MGAL_10B001793 (Niemann-Pick C2 protein) in Mytilus galloprovincialis

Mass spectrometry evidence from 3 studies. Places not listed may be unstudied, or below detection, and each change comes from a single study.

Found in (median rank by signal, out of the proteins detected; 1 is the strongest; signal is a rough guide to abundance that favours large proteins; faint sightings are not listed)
* hemocytes	no. 280 of 1100 (1 study)
* oocytes	no. 920 of 2700 (1 study)
* gill	no. 1200 of 3600 (1 study)